== pksR – Polyketide synthase PksR in Bacillus subtilis [O31784] ==

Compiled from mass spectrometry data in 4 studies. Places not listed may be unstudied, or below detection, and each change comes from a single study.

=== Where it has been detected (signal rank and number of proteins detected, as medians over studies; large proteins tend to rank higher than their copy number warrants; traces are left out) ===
pellicle biofilm | #620 of 2500 (1 study)
cultured cells | #770 of 1700 (2 studies, 550 to 1000)

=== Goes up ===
60 min at 54 °C vs before heat shock, wild type — Bacillus subtilis cultures grown in LB medium at 37 °C — quantified only in WT 60 min (n=3)
ymcA deletion vs wild type, before heat shock — Bacillus subtilis cultures grown in LB medium at 37 °C — quantified only in ymcA 0 min (n=3)
ymcA deletion vs wild type, 60 min after shift to 54 °C — Bacillus subtilis cultures grown in LB medium at 37 °C — 4× (n=3)
20 h vs 8 h of biofilm growth — pellicle biofilm of Bacillus subtilis NCIB 3610 — 2.1× (n=3)